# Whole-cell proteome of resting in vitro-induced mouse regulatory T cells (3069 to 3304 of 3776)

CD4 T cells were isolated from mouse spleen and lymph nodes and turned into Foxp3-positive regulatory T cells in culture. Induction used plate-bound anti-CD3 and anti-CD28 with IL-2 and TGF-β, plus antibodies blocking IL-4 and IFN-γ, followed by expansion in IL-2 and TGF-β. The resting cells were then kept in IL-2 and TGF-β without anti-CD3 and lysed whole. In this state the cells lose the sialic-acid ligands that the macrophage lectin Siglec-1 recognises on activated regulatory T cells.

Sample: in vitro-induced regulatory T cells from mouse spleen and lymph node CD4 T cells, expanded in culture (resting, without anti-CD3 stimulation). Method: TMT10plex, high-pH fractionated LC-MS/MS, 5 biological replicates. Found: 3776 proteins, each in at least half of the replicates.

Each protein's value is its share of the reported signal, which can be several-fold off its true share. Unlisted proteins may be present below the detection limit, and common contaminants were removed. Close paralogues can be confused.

| rank | symbol | accession | protein name | share (ppm) |
| --- | --- | --- | --- | --- |
| 3069 | Med16 | Q6PGF3 | Mediator of RNA polymerase II transcription subunit 16 | 29 |
| 3070 | Card11 | Q8CIS0 | Caspase recruitment domain-containing protein 11 | 29 |
| 3071 | Dnajb12 | Q9QYI4 | DnaJ homolog subfamily B member 12 | 29 |
| 3072 | Dcp1b | Q3U564 | mRNA-decapping enzyme 1B | 29 |
| 3073 | Tbc1d9b | Q5SVR0 | TBC1 domain family member 9B | 29 |
| 3074 | Cacul1 | Q8R0X2 | CDK2-associated and cullin domain-containing protein 1 | 29 |
| 3075 | Senp7 | Q8BUH8 | Sentrin-specific protease 7 | 29 |
| 3076 | Zc3h10 | Q8R205 | Zinc finger CCCH domain-containing protein 10 | 29 |
| 3077 | Llph | Q9D945 | Protein LLP homolog | 29 |
| 3078 | Hrob | Q32P12 | Homologous recombination OB-fold protein | 29 |
| 3079 | Map3k11 | Q80XI6 | Mitogen-activated protein kinase kinase kinase 11 | 29 |
| 3080 | Znf280c | Q6P3Y5 | Zinc finger protein 280C | 29 |
| 3081 | Dglucy | Q8BH86 | D-glutamate cyclase, mitochondrial | 29 |
| 3082 | Erp29 | P57759 | Endoplasmic reticulum resident protein 29 | 29 |
| 3083 | Rbm7 | Q9CQT2 | RNA-binding protein 7 | 29 |
| 3084 | Bicra | F8VPZ9 | BRD4-interacting chromatin-remodeling complex-associated protein | 29 |
| 3085 | Ddx52 | Q8K301 | Probable ATP-dependent RNA helicase DDX52 | 29 |
| 3086 | Nelfb | Q8C4Y3 | Negative elongation factor B | 29 |
| 3087 | Vps53 | Q8CCB4 | Vacuolar protein sorting-associated protein 53 homolog | 29 |
| 3088 | Aaas | P58742 | Aladin | 29 |
| 3089 | Gemin7 | Q9CWY4 | Gem-associated protein 7 | 29 |
| 3090 | Mapk11 | Q9WUI1 | Mitogen-activated protein kinase 11 | 29 |
| 3091 | Rnf214 | Q8BFU3 | RING finger protein 214 | 29 |
| 3092 | Anapc2 | Q8BZQ7 | Anaphase-promoting complex subunit 2 | 29 |
| 3093 | Dcakd | Q8BHC4 | Dephospho-CoA kinase domain-containing protein | 29 |
| 3094 | Jakmip1 | Q8BVL9 | Janus kinase and microtubule-interacting protein 1 | 29 |
| 3095 | Fscn1 | Q61553 | Fascin | 29 |
| 3096 | Sar1a/Sar1b | P36536 | Small COPII coat GTPase SAR1A | 29 |
| 3097 | Mtmr2 | Q9Z2D1 | Phosphatidylinositol-3,5-bisphosphate 3-phosphatase MTMR2 | 28 |
| 3098 | Angel2 | Q8K1C0 | Protein angel homolog 2 | 28 |
| 3099 | Cenpi | Q8K1K4 | Centromere protein I | 28 |
| 3100 | Lfng | O09010 | Beta-1,3-N-acetylglucosaminyltransferase lunatic fringe | 28 |
| 3101 | Znf318 | Q99PP2 | Zinc finger protein 318 | 28 |
| 3102 | Eif3m | Q99JX4 | Eukaryotic translation initiation factor 3 subunit M | 28 |
| 3103 | Ramac | Q9CQY2 | RNA guanine-N7 methyltransferase activating subunit | 28 |
| 3104 | Rplp1 | P47955 | Large ribosomal subunit protein P1 | 28 |
| 3105 | Nemp2 | Q8CB65 | Nuclear envelope integral membrane protein 2 | 28 |
| 3106 | Nfkbia | Q9Z1E3 | NF-kappa-B inhibitor alpha | 28 |
| 3107 | Eif2ak4 | Q9QZ05 | eIF-2-alpha kinase GCN2 | 28 |
| 3108 | Mad2l1bp | Q9DCX1 | MAD2L1-binding protein | 28 |
| 3109 | Sigirr | Q9JLZ8 | Single Ig IL-1-related receptor | 28 |
| 3110 | Babam1 | Q3UI43 | BRISC and BRCA1-A complex member 1 | 28 |
| 3111 | Tmcc1 | Q69ZZ6 | Transmembrane and coiled-coil domains protein 1 | 28 |
| 3112 | Antkmt | Q501J2 | Adenine nucleotide translocase lysine N-methyltransferase | 28 |
| 3113 | Wdr36 | Q3TA68 | WD repeat domain 36 | 28 |
| 3114 | N4bp2 | F8VQG7 | NEDD4-binding protein 2-like 2 | 28 |
| 3115 | Kat7 | Q5SVQ0 | Histone acetyltransferase KAT7 | 28 |
| 3116 | Rsbn1l | D3Z0K6 | Round spermatid basic protein 1-like | 28 |
| 3117 | Cyc1 | Q9D0M3 | Cytochrome c1, heme protein, mitochondrial | 28 |
| 3118 | Ptpa | P58389 | Serine/threonine-protein phosphatase 2A activator | 28 |
| 3119 | Unc119 | Q9Z2R6 | Protein unc-119 homolog A | 28 |
| 3120 | Nacc1 | Q7TSZ8 | Nucleus accumbens-associated protein 1 | 28 |
| 3121 | Cwc25 | Q9DBF7 | Pre-mRNA-splicing factor CWC25 homolog | 28 |
| 3122 | Sel1l | Q9Z2G6 | Protein sel-1 homolog 1 | 28 |
| 3123 | Hdac2 | P70288 | Histone deacetylase 2 | 28 |
| 3124 | Sra1 | Q80VJ2 | Steroid receptor RNA activator 1 | 28 |
| 3125 | Imp4 | Q8VHZ7 | U3 small nucleolar ribonucleoprotein protein IMP4 | 28 |
| 3126 | Bckdk | O55028 | Branched-chain alpha-ketoacid dehydrogenase kinase | 28 |
| 3127 | Gaa | P70699 | Lysosomal alpha-glucosidase | 28 |
| 3128 | Bcl2l13 | P59017 | Bcl-2-like protein 13 | 28 |
| 3129 | Dck | P43346 | Deoxycytidine kinase | 28 |
| 3130 | Rbm15b | Q6PHZ5 | Putative RNA-binding protein 15B | 28 |
| 3131 | Irf5 | P56477 | Interferon regulatory factor 5 | 28 |
| 3132 | Myd88 | P22366 | Myeloid differentiation primary response protein MyD88 | 28 |
| 3133 | Zbp1 | Q9QY24 | Z-DNA-binding protein 1 | 27 |
| 3134 | Mtmr3 | Q8K296 | Phosphatidylinositol-3,5-bisphosphate 3-phosphatase MTMR3 | 27 |
| 3135 | Setd3 | Q91WC0 | Actin-histidine N-methyltransferase | 27 |
| 3136 | Ndufs6 | P52503 | NADH dehydrogenase [ubiquinone] iron-sulfur protein 6, mitochondrial | 27 |
| 3137 | Ccdc25 | Q78PG9 | Coiled-coil domain-containing protein 25 | 27 |
| 3138 | Gdi1 | P50396 | Rab GDP dissociation inhibitor alpha | 27 |
| 3139 | Irf9 | Q61179 | Interferon regulatory factor 9 | 27 |
| 3140 | Selenoo | Q9DBC0 | Protein adenylyltransferase SelO, mitochondrial | 27 |
| 3141 | Qki | Q9QYS9 | KH domain-containing RNA-binding protein QKI | 27 |
| 3142 | Ube3a | O08759 | Ubiquitin-protein ligase E3A | 27 |
| 3143 | Mmtag2 | Q99LX5 | Multiple myeloma tumor-associated protein 2 homolog | 27 |
| 3144 | Nfatc3/Nfatc4 | P97305 | Nuclear factor of activated T-cells, cytoplasmic 3 | 27 |
| 3145 | Nln | Q91YP2 | Neurolysin, mitochondrial | 27 |
| 3146 | Derl2 | Q8BNI4 | Derlin-2 | 27 |
| 3147 | Scyl1 | Q9EQC5 | N-terminal kinase-like protein | 27 |
| 3148 | Ulk1 | O70405 | Serine/threonine-protein kinase ULK1 | 27 |
| 3149 | Thbs1 | P35441 | Thrombospondin-1 | 27 |
| 3150 | Zc3h3 | Q8CHP0 | Zinc finger CCCH domain-containing protein 3 | 27 |
| 3151 | Kti12 | Q9D1R2 | Protein KTI12 homolog | 27 |
| 3152 | Snf8 | Q9CZ28 | Vacuolar-sorting protein SNF8 | 27 |
| 3153 | Tnfrsf4 | P47741 | Tumor necrosis factor receptor superfamily member 4 | 27 |
| 3154 | Bag2 | Q91YN9 | BAG family molecular chaperone regulator 2 | 27 |
| 3155 | Pum1 | Q80U78 | Pumilio homolog 1 | 27 |
| 3156 | Alkbh3 | Q8K1E6 | Alpha-ketoglutarate-dependent dioxygenase alkB homolog 3 | 27 |
| 3157 | Snrk | Q8VDU5 | SNF-related serine/threonine-protein kinase | 27 |
| 3158 | Wac | Q924H7 | WW domain-containing adapter protein with coiled-coil | 27 |
| 3159 | Msl1 | Q6PDM1 | Male-specific lethal 1 homolog | 27 |
| 3160 | Arhgap18 | Q8K0Q5 | Rho GTPase-activating protein 18 | 27 |
| 3161 | Ptpn23 | Q6PB44 | Tyrosine-protein phosphatase non-receptor type 23 | 27 |
| 3162 | Metap2 | O08663 | Methionine aminopeptidase 2 | 27 |
| 3163 | Decr1 | Q9CQ62 | 2,4-dienoyl-CoA reductase [(3E)-enoyl-CoA-producing], mitochondrial | 27 |
| 3164 | Pdcd7 | Q9WTY1 | Programmed cell death protein 7 | 27 |
| 3165 | Casp8ap2 | Q9WUF3 | CASP8-associated protein 2 | 27 |
| 3166 | Igfbp7 | Q61581 | Insulin-like growth factor-binding protein 7 | 27 |
| 3167 | Map4k2 | Q61161 | Mitogen-activated protein kinase kinase kinase kinase 2 | 27 |
| 3168 | Jmjd1c | Q69ZK6 | Probable JmjC domain-containing histone demethylation protein 2C | 27 |
| 3169 | Chlsn | Q9CXL3 | Cholesin | 27 |
| 3170 | P10404 | P10404 | MLV-related proviral Env polyprotein | 26 |
| 3171 | Bphl | Q8R164 | Serine hydrolase BPHL | 26 |
| 3172 | Nmral1 | Q8K2T1 | NmrA-like family domain-containing protein 1 | 26 |
| 3173 | Nfic | P70255 | Nuclear factor 1 C-type | 26 |
| 3174 | Strn | O55106 | Striatin | 26 |
| 3175 | Gripap1 | Q8VD04 | GRIP1-associated protein 1 | 26 |
| 3176 | Taf1 | Q80UV9 | Transcription initiation factor TFIID subunit 1 | 26 |
| 3177 | Pdf | S4R2K0 | Peptide deformylase, mitochondrial | 26 |
| 3178 | Gldc | Q91W43 | Glycine dehydrogenase (decarboxylating), mitochondrial | 26 |
| 3179 | Ddx55 | Q6ZPL9 | ATP-dependent RNA helicase DDX55 | 26 |
| 3180 | Parg | O88622 | Poly(ADP-ribose) glycohydrolase | 26 |
| 3181 | Nudcd1 | Q6PIP5 | NudC domain-containing protein 1 | 26 |
| 3182 | Bckdha | P50136 | 2-oxoisovalerate dehydrogenase subunit alpha, mitochondrial | 26 |
| 3183 | Smarcad1 | Q04692 | SWI/SNF-related matrix-associated actin-dependent regulator of chromatin subfamily A containing DEAD/H box 1 | 26 |
| 3184 | Arhgap11a | Q80Y19 | Rho GTPase-activating protein 11A | 26 |
| 3185 | Ttc7a | Q8BGB2 | Tetratricopeptide repeat protein 7A | 26 |
| 3186 | Fam107b | Q3TGF2 | Protein FAM107B | 26 |
| 3187 | Zfc3h1 | B2RT41 | Zinc finger, C3H1-type containing | 26 |
| 3188 | Becn1 | O88597 | Beclin-1 | 26 |
| 3189 | Ehd4 | Q9EQP2 | EH domain-containing protein 4 | 26 |
| 3190 | Bdp1 | Q571C7 | Transcription factor TFIIIB component B'' homolog | 26 |
| 3191 | Dennd4c | A6H8H2 | DENN domain-containing protein 4C | 26 |
| 3192 | Ftl1 | P29391 | Ferritin light chain 1 | 26 |
| 3193 | Gnl3l | Q6PGG6 | Guanine nucleotide-binding protein-like 3-like protein | 26 |
| 3194 | Ubl7 | Q91W67 | Ubiquitin-like protein 7 | 26 |
| 3195 | Cpsf4 | E0CXT7 | Cleavage and polyadenylation specificity factor subunit 4 | 26 |
| 3196 | Stn1 | Q8K2X3 | CST complex subunit STN1 | 26 |
| 3197 | Adam15 | O88839 | Disintegrin and metalloproteinase domain-containing protein 15 | 26 |
| 3198 | Ndufa8 | Q9DCJ5 | NADH dehydrogenase [ubiquinone] 1 alpha subcomplex subunit 8 | 26 |
| 3199 | Rbm33 | Q9CXK9 | RNA-binding protein 33 | 26 |
| 3200 | Tsen34 | Q8BMZ5 | tRNA-splicing endonuclease subunit Sen34 | 26 |
| 3201 | Cstf1 | Q99LC2 | Cleavage stimulation factor subunit 1 | 26 |
| 3202 | Srp19 | Q9D7A6 | Signal recognition particle 19 kDa protein | 26 |
| 3203 | Gm2a | Q60648 | Ganglioside GM2 activator | 26 |
| 3204 | Cacna1b | O55017 | Voltage-dependent N-type calcium channel subunit alpha-1B | 26 |
| 3205 | Srp14 | P16254 | Signal recognition particle 14 kDa protein | 26 |
| 3206 | Fbxl6 | Q9QXW0 | F-box/LRR-repeat protein 6 | 26 |
| 3207 | Mideas | E9Q2I4 | Mitotic deacetylase associated SANT domain protein | 26 |
| 3208 | Commd9 | Q8K2Q0 | COMM domain-containing protein 9 | 26 |
| 3209 | Tfeb | Q9R210 | Transcription factor EB | 26 |
| 3210 | Kat6a | Q8BZ21 | Histone acetyltransferase KAT6A | 26 |
| 3211 | Hira | Q61666 | Protein HIRA | 26 |
| 3212 | Smad2/Smad3/Smad9 | Q62432 | Mothers against decapentaplegic homolog 2 | 26 |
| 3213 | Irf2 | P23906 | Interferon regulatory factor 2 | 26 |
| 3214 | Men1 | O88559 | Menin | 26 |
| 3215 | Rrp8 | Q9DB85 | Ribosomal RNA-processing protein 8 | 26 |
| 3216 | Agfg2 | Q80WC7 | Arf-GAP domain and FG repeat-containing protein 2 | 26 |
| 3217 | Hic1 | Q9R1Y5 | Hypermethylated in cancer 1 protein | 26 |
| 3218 | Emc1 | Q8C7X2 | ER membrane protein complex subunit 1 | 26 |
| 3219 | Nagpa | Q8BJ48 | N-acetylglucosamine-1-phosphodiester alpha-N-acetylglucosaminidase | 25 |
| 3220 | Yrdc | Q3U5F4 | Threonylcarbamoyl-AMP synthase | 25 |
| 3221 | Dph7 | Q9CYU6 | Diphthine methyltransferase | 25 |
| 3222 | Zc3h12a | Q5D1E7 | Endoribonuclease ZC3H12A | 25 |
| 3223 | Flot2 | Q60634 | Flotillin-2 | 25 |
| 3224 | Utp14a | Q640M1 | U3 small nucleolar RNA-associated protein 14 homolog A | 25 |
| 3225 | Zscan21 | Q07231 | Zinc finger and SCAN domain-containing protein 21 | 25 |
| 3226 | Isca2 | Q9DCB8 | Iron-sulfur cluster assembly 2 homolog, mitochondrial | 25 |
| 3227 | Polr2i | P60898 | DNA-directed RNA polymerase II subunit RPB9 | 25 |
| 3228 | Mettl1 | Q9Z120 | tRNA (guanine-N(7)-)-methyltransferase | 25 |
| 3229 | Rpl7l1 | Q9D8M4 | Large ribosomal subunit protein uL30-like 1 | 25 |
| 3230 | Custos | Q3UY34 | Protein CUSTOS | 25 |
| 3231 | Irf8 | P23611 | Interferon regulatory factor 8 | 25 |
| 3232 | Ppp4r3b | Q922R5 | Serine/threonine-protein phosphatase 4 regulatory subunit 3B | 25 |
| 3233 | Snrnp27 | Q8K194 | U4/U6.U5 small nuclear ribonucleoprotein 27 kDa protein | 25 |
| 3234 | Mga | A2AWL7 | MAX gene-associated protein | 25 |
| 3235 | Txnrd2 | Q9JLT4 | Thioredoxin reductase 2, mitochondrial | 25 |
| 3236 | Cntrob | Q8CB62 | Centrobin | 25 |
| 3237 | Sh2d2a | Q9QXK9 | SH2 domain-containing protein 2A | 25 |
| 3238 | Tnrc6a | Q3UHK8 | Trinucleotide repeat-containing gene 6A protein | 25 |
| 3239 | Hcfc2 | Q9D968 | Host cell factor 2 | 25 |
| 3240 | Surf2 | P09926 | Surfeit locus protein 2 | 25 |
| 3241 | Txnrd3 | Q99MD6 | Thioredoxin reductase 3 | 25 |
| 3242 | Tmem106b | Q80X71 | Transmembrane protein 106B | 25 |
| 3243 | Pyhin1/Ifi214 | Q8BV49 | Pyrin and HIN domain-containing protein 1 | 25 |
| 3244 | Qrich1 | Q3UA37 | Transcriptional regulator QRICH1 | 25 |
| 3245 | Fam193b | Q3U2K0 | Protein FAM193B | 25 |
| 3246 | Mapre2 | Q8R001 | Microtubule-associated protein RP/EB family member 2 | 25 |
| 3247 | Slmap | Q3URD3 | Sarcolemmal membrane-associated protein | 25 |
| 3248 | Nt5dc1 | Q8C5P5 | 5'-nucleotidase domain-containing protein 1 | 25 |
| 3249 | Dvl2/Dvl3 | Q60838 | Segment polarity protein dishevelled homolog DVL-2 | 25 |
| 3250 | Plekha5 | E9Q6H8 | Pleckstrin homology domain containing, family A member 5 | 25 |
| 3251 | Psmd6 | Q99JI4 | 26S proteasome non-ATPase regulatory subunit 6 | 25 |
| 3252 | Rdh11 | Q9QYF1 | Retinol dehydrogenase 11 | 25 |
| 3253 | Rbmx2 | Q8R0F5 | RNA-binding motif protein, X-linked 2 | 24 |
| 3254 | Hspa1a/Hspa1b | Q61696 | Heat shock 70 kDa protein 1A | 24 |
| 3255 | Hgh1 | Q8C3I8 | Protein HGH1 homolog | 24 |
| 3256 | Mrm3 | Q5ND52 | rRNA methyltransferase 3, mitochondrial | 24 |
| 3257 | Prmt7 | Q922X9 | Protein arginine N-methyltransferase 7 | 24 |
| 3258 | Sfswap | Q3USH5 | Splicing factor, suppressor of white-apricot homolog | 24 |
| 3259 | Ccdc127 | Q3TC33 | Coiled-coil domain-containing protein 127 | 24 |
| 3260 | Fam98c | E9PYD1 | Family with sequence similarity 98, member C | 24 |
| 3261 | Fam110a | Q8R184 | Protein FAM110A | 24 |
| 3262 | Tgm2 | P21981 | Protein-glutamine gamma-glutamyltransferase 2 | 24 |
| 3263 | C2cd3 | Q52KB6 | C2 domain-containing protein 3 | 24 |
| 3264 | Lamtor1 | Q9CQ22 | Ragulator complex protein LAMTOR1 | 24 |
| 3265 | Irf3 | P70671 | Interferon regulatory factor 3 | 24 |
| 3266 | Zc3h12d | Q8BIY3 | Probable ribonuclease ZC3H12D | 24 |
| 3267 | Ddrgk1 | Q80WW9 | DDRGK domain-containing protein 1 | 24 |
| 3268 | Epc2 | Q8C0I4 | Enhancer of polycomb homolog 2 | 24 |
| 3269 | Gtf3c5 | Q8R2T8 | General transcription factor 3C polypeptide 5 | 24 |
| 3270 | Nfatc2ip | O09130 | NFATC2-interacting protein | 24 |
| 3271 | Tmub1 | Q9JMG3 | Transmembrane and ubiquitin-like domain-containing protein 1 | 24 |
| 3272 | Ube2e1/Ube2e3/Ube2e2 | P52482 | Ubiquitin-conjugating enzyme E2 E1 | 24 |
| 3273 | Rfx7 | F8VPJ6 | DNA-binding protein RFX7 | 24 |
| 3274 | Ankle2 | Q6P1H6 | Ankyrin repeat and LEM domain-containing protein 2 | 24 |
| 3275 | Adar | Q99MU3 | Double-stranded RNA-specific adenosine deaminase | 24 |
| 3276 | Tfe3 | Q64092 | Transcription factor E3 | 24 |
| 3277 | Cdkn1b | P46414 | Cyclin-dependent kinase inhibitor 1B | 24 |
| 3278 | Slx4ip | Q9D7Y9 | Protein SLX4IP | 24 |
| 3279 | Lss | Q8BLN5 | Lanosterol synthase | 24 |
| 3280 | Fam111a | Q9D2L9 | Serine protease FAM111A | 24 |
| 3281 | Chmp1b2 | Q9CQD4 | Charged multivesicular body protein 1B2 | 24 |
| 3282 | Mrnip | Q9D1F5 | MRN complex-interacting protein | 24 |
| 3283 | Rps6kb1 | Q8BSK8 | Ribosomal protein S6 kinase beta-1 | 24 |
| 3284 | B4galnt1 | Q09200 | Beta-1,4 N-acetylgalactosaminyltransferase 1 | 24 |
| 3285 | Pphln1 | Q8K2H1 | Periphilin-1 | 24 |
| 3286 | Pabir1 | Q9DB52 | P2R1A-PPP2R2A-interacting phosphatase regulator 1 | 23 |
| 3287 | Stt3b | Q3TDQ1 | Dolichyl-diphosphooligosaccharide--protein glycosyltransferase subunit STT3B | 23 |
| 3288 | Ldlrad4 | Q8BWJ4 | Low-density lipoprotein receptor class A domain-containing protein 4 | 23 |
| 3289 | Ccdc174 | Q3U155 | Coiled-coil domain-containing protein 174 | 23 |
| 3290 | Kdm1a | Q6ZQ88 | Lysine-specific histone demethylase 1A | 23 |
| 3291 | Tuba4a | P68368 | Tubulin alpha-4A chain | 23 |
| 3292 | Retreg3 | Q9CQV4 | Reticulophagy regulator 3 | 23 |
| 3293 | Repin1 | Q5U4E2 | DNA-binding protein REPIN1 | 23 |
| 3294 | Utrn | E9Q6R7 | Utrophin | 23 |
| 3295 | Eif3j1/Eif3j2 | Q3UGC7 | Eukaryotic translation initiation factor 3 subunit J-A | 23 |
| 3296 | Ado | Q6PDY2 | 2-aminoethanethiol dioxygenase | 23 |
| 3297 | Rbm12b2/Rbm12b1 | Q66JV4 | RNA-binding protein 12B-B | 23 |
| 3298 | Etfdh | Q921G7 | Electron transfer flavoprotein-ubiquinone oxidoreductase, mitochondrial | 23 |
| 3299 | Utp4 | Q8R2N2 | U3 small nucleolar RNA-associated protein 4 homolog | 23 |
| 3300 | Tgfb1 | P04202 | Transforming growth factor beta-1 proprotein | 23 |
| 3301 | Pold3 | Q9EQ28 | DNA polymerase delta subunit 3 | 23 |
| 3302 | Utp15 | Q8C7V3 | U3 small nucleolar RNA-associated protein 15 homolog | 23 |
| 3303 | Stx16 | Q8BVI5 | Syntaxin-16 | 23 |
| 3304 | Rgs10 | Q9CQE5 | Regulator of G-protein signaling 10 | 23 |